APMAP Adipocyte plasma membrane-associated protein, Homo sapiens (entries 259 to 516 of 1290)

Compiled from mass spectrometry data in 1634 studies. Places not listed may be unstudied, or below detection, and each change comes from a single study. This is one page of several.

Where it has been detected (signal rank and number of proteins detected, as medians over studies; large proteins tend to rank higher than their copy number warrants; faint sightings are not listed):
breast tumor  rank 440 of 3200 (9 studies, middle half 330 to 480)
NCI-H1975 cells  rank 580 of 5500 (2 studies, 560 to 600)
prostate tumor orthograft (Homo sapiens with Mus musculus)  rank 420 of 3000 (1 study)
iPSC-derived cardiac cells  rank 650 of 6800 (1 study)
kidney tubular epithelial cells  rank 750 of 9200 (1 study)
HCC827 cells  rank 530 of 4500 (2 studies, 480 to 580)
MCF7 cells  rank 520 of 4200 (34 studies, middle half 420 to 690)
Huh7 cells  rank 640 of 6500 (14 studies, middle half 410 to 690)
BEAS-2B cells  rank 570 of 5100 (2 studies, 370 to 780)
germinal vesicle oocytes  rank 620 of 6000 (1 study)
PEO1 cells  rank 630 of 6300 (1 study)
iPSC-derived podocytes  rank 470 of 3400 (1 study)
KM12L4a cells  rank 600 of 5600 (1 study)
DKFZ-BT40 cells  rank 600 of 5600 (1 study)
bone marrow leukemic blasts  rank 380 of 2200 (1 study)
iPSC-derived retinal pigment epithelium  rank 700 of 7600 (1 study)
intrahepatic cholangiocarcinoma cell lines  rank 420 of 2700 (1 study)
HUVEC-CS cells  rank 620 of 5900 (1 study)
T24 cells  rank 540 of 4400 (4 studies, 170 to 1600)
HBEC3-KT cells  rank 560 of 4600 (1 study)
bone marrow stromal cells  rank 430 of 2800 (2 studies, 240 to 630)
BLM cells  rank 720 of 7700 (1 study)
intermediate monocytes  rank 530 of 4100 (1 study)
lung tumor  rank 560 of 4700 (5 studies, 290 to 650)
D283 Med cells  rank 800 of 9600 (1 study)
cancer-associated fibroblasts  rank 670 of 6700 (2 studies, 330 to 1000)
coronary artery smooth muscle cells  rank 490 of 3600 (2 studies, 420 to 570)
sperm  rank 420 of 2600 (9 studies, middle half 280 to 640)
differentiated neural progenitor cells  rank 630 of 5900 (1 study)
endothelial cells  rank 420 of 2700 (2 studies, 290 to 560)
cerebral cortex  rank 610 of 5500 (5 studies, 480 to 1200)
MNT-1 cells  rank 630 of 5800 (2 studies, 430 to 830)
gingival fibroblasts (Homo sapiens with Human alphaherpesvirus 1)  rank 600 of 5200 (1 study)
epithelial cells  rank 440 of 2900 (1 study)
CD8+ T cells  rank 410 of 2400 (4 studies, 340 to 1200)
H441 cells  rank 730 of 7600 (3 studies, 480 to 850)
cardiac fibroblasts  rank 480 of 3200 (2 studies, 340 to 620)
tumor pericytes  rank 630 of 5600 (1 study)
AML cells  rank 640 of 5800 (4 studies, 170 to 1600)
placental villi (Homo sapiens with Zika virus)  rank 480 of 3200 (1 study)
293T cells  rank 620 of 5400 (2 studies, 570 to 670)
colorectal adenoma  rank 610 of 5200 (2 studies, 570 to 660)
prostate cancer organoids  rank 720 of 7100 (1 study)
VM-Cub-1 cells  rank 420 of 2400 (1 study)
prefrontal cortex  rank 610 of 5000 (2 studies, 460 to 760)
JHOC-5 cells  rank 710 of 6900 (2 studies, 670 to 750)
CD4+ CAR-T cells  rank 610 of 5100 (1 study)
myoblasts (Homo sapiens with Zika virus)  rank 500 of 3300 (1 study)
nasal mucosa  rank 550 of 4000 (1 study)
CD4+ T cells  rank 630 of 5200 (4 studies, 480 to 1700)
myotubes  rank 440 of 2500 (3 studies, 340 to 480)
midbrain organoids  rank 580 of 4400 (2 studies)
Caco-2 cells  rank 610 of 4900 (6 studies, 360 to 3600)
jejunal mucosa  rank 700 of 6400 (1 study)
premotor cortex  rank 530 of 3700 (1 study)
drain fluid  rank 340 of 1500 (1 study)
T-REx-293 cells  rank 740 of 7100 (2 studies, 730 to 750)
CD34+ bone marrow cells  rank 560 of 4100 (1 study)
myoblasts  rank 460 of 2700 (2 studies, 400 to 520)
embryo  rank 300 of 1200 (1 study)
Huh7 cells (Homo sapiens with Severe acute respiratory syndrome coronavirus 2)  rank 680 of 5900 (2 studies, 460 to 890)
urinary bladder  rank 490 of 3100 (2 studies, 280 to 700)
dermal lymphatic endothelial cells  rank 600 of 4600 (1 study)
PeTa cells  rank 540 of 3700 (1 study)
cervical squamous cell carcinoma cells  rank 710 of 6300 (1 study)
A549-hACE2 cells  rank 730 of 6700 (1 study)
breast  rank 430 of 2300 (6 studies, 330 to 1100)
ovary  rank 540 of 3600 (2 studies, 480 to 590)
dermal microvascular endothelial cells  rank 730 of 6700 (2 studies, 440 to 1000)
nucleus pulposus  rank 260 of 830 (1 study)
HFF-1 cells  rank 610 of 4700 (4 studies, 450 to 760)
OECM-1 cells  rank 730 of 6700 (1 study)
A549-hACE2 cells (Homo sapiens with Severe acute respiratory syndrome coronavirus 2)  rank 740 of 6700 (1 study)
CD8+ T cell clones  rank 480 of 2800 (1 study)
lymph node  rank 410 of 2000 (1 study)
WaGa cells (Homo sapiens with Merkel cell polyomavirus)  rank 590 of 4200 (1 study)
endometrium  rank 570 of 4000 (1 study)
glioblastoma  rank 530 of 3400 (8 studies, middle half 380 to 830)
Calu-3 cells  rank 780 of 7400 (2 studies, 500 to 1100)
cerebral thrombus  rank 210 of 530 (1 study)
gastric tumor stroma  rank 360 of 1500 (1 study)
HMEC-1 cells  rank 530 of 3300 (1 study)
diffuse intrinsic pontine glioma cells  rank 470 of 2600 (1 study)
NCI-H1568 cells  rank 780 of 7200 (1 study)
brain organoids (Homo sapiens with Oropouche virus)  rank 670 of 5200 (1 study)
MCF10A cells  rank 690 of 5600 (9 studies, middle half 560 to 940)
MFM223 and MDA-MB-231 cells  rank 770 of 6900 (1 study)
intracellular in epithelial cells (Pseudomonas aeruginosa with Homo sapiens)  rank 600 of 4200 (1 study)
neural progenitor cells  rank 700 of 5700 (5 studies, 500 to 1000)
RPMI-8226 cells  rank 650 of 4900 (3 studies, 440 to 1200)
gastric tumor tissue immune cells  rank 380 of 1600 (1 study)
surgical drain fluid  rank 380 of 1700 (1 study)
foreskin fibroblasts  rank 510 of 3000 (3 studies, 490 to 990)
mural thrombus  rank 390 of 1700 (1 study)
SW620 cells  rank 760 of 6500 (5 studies, 270 to 2000)
ventricular zone  rank 480 of 2600 (1 study)
skin  rank 500 of 2900 (11 studies, middle half 330 to 890)
A375 cells  rank 700 of 5600 (16 studies, middle half 550 to 860)
MDA-MB-231 cells  rank 630 of 4500 (37 studies, middle half 480 to 1000)
cerebral organoids  rank 690 of 5400 (9 studies, middle half 520 to 820)
Ewing sarcoma cells  rank 810 of 7300 (1 study)
pancreatic neuroendocrine neoplasm  rank 790 of 7000 (1 study)
SW1710 cells  rank 480 of 2500 (1 study)
iPSC-derived neuronal cells  rank 830 of 7600 (1 study)
Panc-1 cells  rank 690 of 5300 (7 studies, 150 to 1000)
MelJuSo cells  rank 670 of 5000 (2 studies, 570 to 780)
aortic valve  rank 590 of 3800 (1 study)
brain  rank 640 of 4500 (4 studies, 530 to 880)
SUM159PT cells  rank 710 of 5600 (6 studies, 390 to 1100)
MIA PaCa-2 cells  rank 680 of 5000 (12 studies, middle half 380 to 910)
colorectal tumor  rank 610 of 4000 (5 studies, 510 to 960)
skeletal muscle myotubes  rank 560 of 3400 (2 studies, 480 to 640)
IGROV1 cells  rank 690 of 5200 (1 study)
colon goblet cells  rank 790 of 6800 (1 study)
LUHMES cells  rank 660 of 4700 (2 studies, 510 to 820)
CHLA-266 cells  rank 510 of 2700 (1 study)
QBI-293 cells  rank 810 of 7000 (1 study)
epiretinal membrane  rank 330 of 1200 (1 study)
umbilical vein endothelial cells  rank 620 of 4100 (6 studies, 230 to 1400)
A375R cells  rank 730 of 5600 (1 study)
HPNE cells  rank 690 of 4900 (1 study)
testicular peritubular cells  rank 490 of 2600 (2 studies, 440 to 540)
SK-N-SH cells  rank 560 of 3300 (1 study)
pancreatic stellate cells  rank 640 of 4200 (1 study)
A673 cells  rank 760 of 5900 (2 studies, 660 to 860)
brainstem  rank 630 of 4000 (1 study)
ocular surface  rank 400 of 1600 (1 study)
BT12 cells  rank 480 of 2400 (1 study)
paraganglioma  rank 580 of 3500 (1 study)
bone marrow stromal stem cells  rank 600 of 3700 (1 study)
meningioma  rank 460 of 2100 (1 study)
PLB-985 cells  rank 770 of 5900 (1 study)
iPSC-derived myoblasts  rank 760 of 5700 (1 study)
SK-N-SH cells (Homo sapiens with Japanese encephalitis virus)  rank 570 of 3200 (1 study)
neural stem cell spheroids  rank 520 of 2600 (1 study)
iPSC-derived cortical neurons  rank 740 of 5500 (2 studies, 430 to 1100)
colorectal cancer organoids  rank 690 of 4600 (4 studies, 230 to 990)
BPH1 cells  rank 400 of 1600 (1 study)
monocyte-derived macrophages  rank 590 of 3400 (11 studies, middle half 380 to 630)
mobilized peripheral blood CD34+ cells  rank 920 of 8300 (1 study)
cortical neurons  rank 470 of 2200 (1 study)
adipose-derived stem cells  rank 560 of 3100 (1 study)
monocytes  rank 550 of 2900 (4 studies, 270 to 760)
MKN cells  rank 480 of 2200 (1 study)
sputum  rank 480 of 2200 (2 studies, 88 to 870)
pancreatic duct-like organoids  rank 730 of 5200 (2 studies, 230 to 1200)
HD-MB03 cells  rank 670 of 4300 (2 studies, 560 to 790)
HL-60 cells  rank 690 of 4600 (6 studies, 510 to 2200)
SU.86.86 cells  rank 910 of 7900 (1 study)
blastocyst  rank 780 of 5800 (1 study)
MKL-1 cells (Homo sapiens with Merkel cell polyomavirus)  rank 640 of 3900 (1 study)
RD cells (Homo sapiens with Enterovirus A71)  rank 530 of 2600 (1 study)
bronchial epithelial cells (Homo sapiens with Severe acute respiratory syndrome-related coronavirus)  rank 760 of 5400 (1 study)
H1975 cells  rank 570 of 3000 (1 study)
SNU-423 cells  rank 840 of 6600 (1 study)
microglia  rank 880 of 7200 (1 study)
CaOV3 cells  rank 740 of 5000 (1 study)
olfactory neuroepithelial cells  rank 560 of 2900 (1 study)
HEK293A cells  rank 690 of 4400 (1 study)
outer annulus fibrosus  rank 400 of 1500 (1 study)
pancreatic tumor  rank 740 of 5100 (4 studies, 440 to 1200)
LS180 cells  rank 1100 of 11000 (1 study)
pancreatic cancer cell lines  rank 620 of 3500 (1 study)
SK-N-SH cells (Homo sapiens with West Nile virus)  rank 600 of 3200 (1 study)
T47D cells  rank 690 of 4300 (8 studies, middle half 600 to 870)
NIH:OVCAR-3 cells  rank 740 of 4900 (1 study)
Merkel cell carcinoma xenograft tumor (Homo sapiens with Mus musculus)  rank 1100 of 11000 (1 study)
SK-N-BE(2) cells  rank 850 of 6600 (2 studies, 850 to 860)
A549 cells (Homo sapiens with Simian adenovirus Y25 with Severe acute respiratory syndrome coronavirus 2)  rank 840 of 6400 (1 study)
olfactory mucosa  rank 610 of 3300 (1 study)
keratinocytes  rank 680 of 4100 (6 studies, 500 to 1100)
NCI-H838 cells  rank 590 of 3100 (1 study)
SH-SY5Y cells  rank 910 of 7300 (14 studies, middle half 720 to 1300)
pancreatic ductal adenocarcinoma cells  rank 400 of 1400 (1 study)
stem cell-derived cardiomyocyte aggregates  rank 670 of 4000 (1 study)
skull bone marrow  rank 700 of 4300 (1 study)
blood plasma  rank 240 of 490 (25 studies, middle half 220 to 260)
lung alveoli  rank 440 of 1700 (1 study)
EBC-1 cells  rank 760 of 5000 (2 studies, 750 to 760)
U937 cells  rank 790 of 5400 (6 studies, 340 to 1600)
RKO cells  rank 780 of 5200 (9 studies, middle half 740 to 1100)
exocrine pancreas  rank 820 of 5800 (2 studies, 650 to 990)
NCI-H23 cells  rank 790 of 5400 (2 studies, 480 to 1100)
SK-BR-3 cells  rank 800 of 5600 (3 studies, 670 to 1500)
choroid plexus organoids  rank 860 of 6300 (1 study)
bone marrow mesenchymal stem cells  rank 680 of 4000 (3 studies, 620 to 930)
lymphoma cell lines  rank 1000 of 9100 (1 study)
embryonic stem cells  rank 910 of 7100 (6 studies, 590 to 3100)
HFF-1 cells (Homo sapiens with Monkeypox virus)  rank 600 of 3000 (1 study)
SCC-25 cells  rank 620 of 3300 (1 study)
MV4-11 cells  rank 860 of 6300 (6 studies, 620 to 1700)
SU-DIPGXIII cells  rank 560 of 2600 (1 study)
MEL202 R625G-DEG cells  rank 970 of 7900 (1 study)
trophoblast stem cells  rank 790 of 5200 (2 studies, 450 to 1100)
hippocampus  rank 700 of 4100 (4 studies, 510 to 1400)
MRC-5 cells (Homo sapiens with Simian adenovirus Y25 with Severe acute respiratory syndrome coronavirus 2)  rank 840 of 5900 (1 study)
2102Ep cells  rank 620 of 3200 (1 study)
thrombus  rank 460 of 1800 (2 studies, 180 to 750)
bronchoalveolar lavage fluid  rank 630 of 3200 (2 studies, 100 to 1200)
UM-UC-3 cells  rank 710 of 4100 (2 studies, 630 to 800)
LP-1 cells  rank 1000 of 8100 (1 study)
iris  rank 590 of 2800 (1 study)
NB4 cells  rank 780 of 4900 (2 studies, 590 to 970)
endometrial stromal cells  rank 400 of 1300 (1 study)
intestinal epithelial cell monolayers  rank 830 of 5500 (1 study)
GSC456 glioblastoma stem cells  rank 940 of 7000 (1 study)
decidua  rank 490 of 1900 (1 study)
temporal lobe  rank 690 of 3800 (1 study)
bronchial epithelial cells  rank 680 of 3700 (3 studies, 680 to 850)
articular chondrocytes  rank 710 of 4000 (2 studies, 490 to 930)
vertebral bone marrow  rank 310 of 760 (1 study)
ReN-derived astrocytes  rank 540 of 2300 (1 study)
mesangial cells  rank 940 of 6800 (1 study)
prostate tumor xenograft  rank 440 of 1500 (1 study)
follicular fluid  rank 350 of 980 (1 study)
olfactory bulb  rank 630 of 3000 (2 studies, 550 to 700)
COR-L24 cells  rank 1000 of 8500 (1 study)
A549 cells (Homo sapiens with Severe acute respiratory syndrome coronavirus 2)  rank 720 of 4100 (4 studies, 380 to 1200)
Tig120 fibroblasts  rank 670 of 3500 (1 study)
bronchial epithelial cells (Homo sapiens with Severe acute respiratory syndrome coronavirus 2)  rank 840 of 5400 (1 study)
hepatic progenitor cells  rank 660 of 3400 (1 study)
HCC1937 cells  rank 730 of 4100 (1 study)
MCF7 and T47D cells  rank 990 of 7400 (1 study)
HLE-B3 cells  rank 780 of 4600 (1 study)
H226 cells  rank 650 of 3100 (1 study)
A431 cells  rank 900 of 6200 (4 studies, 760 to 920)
anterior lens capsule  rank 850 of 5500 (1 study)
NBL-S cells  rank 720 of 3900 (1 study)
T cells  rank 710 of 3700 (7 studies, 180 to 1100)
vertebra bone marrow  rank 860 of 5400 (1 study)
oocytes  rank 510 of 1900 (1 study)
pancreatic tumor stroma  rank 510 of 1900 (1 study)
colon  rank 770 of 4300 (9 studies, middle half 690 to 890)
MDA-MB-231-LM2 cells  rank 880 of 5600 (1 study)
SQ20B cells  rank 670 of 3200 (1 study)
GP2d cells  rank 930 of 6200 (1 study)
HFE cells  rank 480 of 1700 (1 study)
C-28/I2 cells  rank 730 of 3800 (1 study)
induced pluripotent stem cells  rank 980 of 7000 (20 studies, middle half 850 to 1500)
HK-2 cells  rank 800 of 4600 (2 studies, 520 to 1100)
colon organoids  rank 870 of 5400 (2 studies, 650 to 1100)
pancreas  rank 710 of 3600 (6 studies, 670 to 990)
hESC-derived organoids  rank 1000 of 7200 (1 study)
WM239A cells  rank 1000 of 7200 (1 study)
NT2 cells  rank 930 of 6100 (2 studies, 930 to 940)
brainstem organoids  rank 660 of 3000 (1 study)
jejunal enterocytes  rank 940 of 6200 (1 study)
memory T cells  rank 890 of 5500 (1 study)
NCI-H2030 cells  rank 900 of 5600 (2 studies, 760 to 1000)
UPMM2 cells  rank 660 of 3000 (1 study)
Huh1 cells  rank 920 of 5900 (2 studies, 850 to 1000)
HEK293T cells (Homo sapiens with Severe acute respiratory syndrome coronavirus 2)  rank 880 of 5200 (1 study)
MDA-MB-415 cells  rank 770 of 4000 (1 study)
AsPC-1 cells  rank 770 of 4000 (3 studies, 680 to 1000)
TEX cells  rank 1000 of 6800 (1 study)
DU145 cells  rank 960 of 6200 (2 studies, 610 to 1300)
HFFF-TERT fibroblasts (Homo sapiens with Vaccinia virus)  rank 1000 of 6900 (2 studies, 820 to 1200)
KGN cells  rank 780 of 4100 (3 studies, 510 to 860)